## Proline-rich transmembrane protein 3 (PRRT3) in Homo sapiens

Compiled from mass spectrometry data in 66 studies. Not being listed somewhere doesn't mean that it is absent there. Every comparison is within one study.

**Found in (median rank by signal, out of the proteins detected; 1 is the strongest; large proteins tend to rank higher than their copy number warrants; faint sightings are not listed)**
• cerebrospinal fluid	no. 340 of 860 (18 studies, middle half 230 to 430)
• CA1 region of hippocampus	no. 1100 of 5300 (1 study)
• entorhinal cortex	no. 1100 of 4800 (1 study)
• motor cortex	no. 880 of 3000 (1 study)
• bronchial epithelial cells	no. 990 of 3700 (1 study)
• perirhinal cortex	no. 1300 of 4900 (1 study)
• prefrontal cortex	no. 1700 of 8500 (1 study)
• premotor cortex	no. 1200 of 3700 (1 study)
• cerebral cortex	no. 1600 of 5500 (5 studies, 1400 to 2200)
• temporal cortex	no. 1600 of 4800 (2 studies, 1400 to 1700)
• hippocampus	no. 1500 of 4200 (3 studies, 910 to 2200)
• white matter	no. 2100 of 6900 (1 study)
• frontal cortex	no. 1800 of 4100 (3 studies, 1600 to 2200)
• substantia nigra	no. 2200 of 5000 (2 studies, 1500 to 2900)
• parietal cortex	no. 1900 of 3700 (1 study)
• sensorimotor cortex	no. 2000 of 3200 (1 study)
• middle temporal gyrus	no. 2100 of 3200 (1 study)
• occipital cortex	no. 2400 of 3800 (1 study)
• brain	no. 2900 of 5100 (2 studies, 2200 to 3600)
• temporal lobe	no. 2600 of 3800 (1 study)
• DAOY cells	no. 4200 of 7000 (1 study)
• MCF7 and T47D cells	no. 4500 of 7400 (1 study)
• CD4+ T cells	no. 4900 of 7700 (1 study)
• NCI-H2030 cells	no. 5200 of 7900 (1 study)
• BT-549 cells	no. 5200 of 7500 (1 study)

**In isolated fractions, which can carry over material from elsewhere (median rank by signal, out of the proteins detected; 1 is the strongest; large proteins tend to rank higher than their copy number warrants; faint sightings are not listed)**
• cerebrospinal fluid, bead-enriched fraction	no. 190 of 880 (1 study)
• prefrontal cortex, extracellular vesicles	no. 190 of 820 (1 study)
• HFFF-TERT fibroblasts, cell surface	no. 360 of 1900 (2 studies, 320 to 400)
• plasma cells, cell surface	no. 900 of 3500 (1 study)
• angular gyrus, sarkosyl-insoluble fraction	no. 1400 of 7500 (1 study)

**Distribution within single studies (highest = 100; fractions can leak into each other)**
• MCF7 cells 100, LCC2 cells 96, SK-BR-3 cells 86, BT-549 cells 77, down to HCC1937 cells 35
• MCF7 cells 100, HCC1419 cells 50, HCC38 cells 31, MDA-MB-157 cells 31, down to SUM149PT cells 13
• EBV B lymphoblastoid cells cell surface 100, REH cells cell surface 45
• MCF7 cells 100, NCI-H2030 cells 36

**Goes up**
• A-83-01 vs no inhibitor, both with TGFb, in human LX2 hepatic stellate cells: 1.8× (n=3)
• long-term estrogen-deprived (LTED) vs parental, both serum-starved and unstimulated, in human MCF7 breast cancer cells: 2.6× (n=3)
• tamoxifen-resistant (TAMR) vs parental, both serum-starved and unstimulated, in human MCF7 breast cancer cells: 1.9× (n=3)
• long-term estrogen deprivation vs parental regular medium, in human MCF7 breast cancer cells: 2.7× (n=3)
• differentiation for 10 days vs undifferentiated, wild type, in human SH-SY5Y neuroblastoma cells: quantified only in WT differentiated 10 (n=3)

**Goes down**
• CD44 siRNA knockdown vs control, in human BT-20 breast cancer cells: 1.3× (n=3)
• subarachnoid hemorrhage vs control, in cerebrospinal fluid from human patients: 1.5× (n=4)
• vaccinia virus infection (18 h) vs mock, in human HFFF-TERT fibroblasts, cell-surface glycoprotein enrichment: 1.6× (n=2)
• STARD7 shRNA knockdown vs control shRNA, in human MCF7 breast cancer cells: 1.7× (n=3)
• semantic dementia vs non-demented controls, in laser-microdissected grey matter of temporal cortex from human post-mortem brain: 1.7× (n=22)

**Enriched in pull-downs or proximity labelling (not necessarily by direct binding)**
• StcE E447D pull-down vs unenriched lysate, in StcE E447D mucin pull-downs from human OVCAR-3 ovarian cancer cell lysate vs human OVCAR-3 ovarian cancer cell lysate: 150× (n=3)
• StcE E447D pull-down vs unenriched lysate, in StcE E447D mucin pull-downs from human SK-BR-3 breast cancer cell lysate vs human SK-BR-3 breast cancer cell lysate: 19000× (n=3)

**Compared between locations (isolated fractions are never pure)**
• isolated cerebral vessels vs bulk cortical tissue, in cortical brain tissue of healthy adult humans: 7.5× lower (n=4)
• extracellular vesicles vs input CSF, in Homo sapiens cerebrospinal fluid: 19× lower (n=2, technical repeats)

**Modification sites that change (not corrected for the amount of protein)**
• S774 phosphorylation (Q5FWE3): 10% serum (10 min) vs untreated, in human cardiac myocytes (HCM) in culture: 8.5× lower (n=4)
• S798 phosphorylation (Q5FWE3): 10 µM ALGERNON (72 h) vs untreated, in human U251 glioblastoma cells: 2.3× lower (n=4)
• S808 phosphorylation (Q5FWE3): 10 µM ALGERNON (72 h) vs untreated, in human U251 glioblastoma cells: 2.3× lower (n=4)
• S815 phosphorylation (Q5FWE3): MRTX1257 (72 h) vs DMSO, in human NCI-H358 lung cancer cells: 1.7× higher (n=4)
• S815 phosphorylation (Q5FWE3): long-term estrogen-deprived (LTED) cells in their own estrogen-free medium vs parental cells in normal medium, in human MCF7 breast cancer cells: 3.9× higher (n=3)
• S815 phosphorylation (Q5FWE3): 2 µM rosiglitazone vs solvent control, in differentiated human SGBS adipocytes at day 12: quantified only in solvent (n=4)
• S815 phosphorylation (Q5FWE3): 4 days vs 0 min of differentiation, in human pluripotent stem cells differentiating into cerebral organoids: 1.4× lower (n=4)
• S815 phosphorylation (Q5FWE3): 8 days vs 0 min of differentiation, in human pluripotent stem cells differentiating into cerebral organoids: 2.1× lower (n=4)
• S874 phosphorylation (Q5FWE3): 10% serum (10 min) vs untreated, in human cardiac myocytes (HCM) in culture: 3.5× lower (n=4)
• S928 phosphorylation (Q5FWE3): 10 µM ALGERNON (72 h) vs untreated, in human U251 glioblastoma cells: 5× lower (n=4)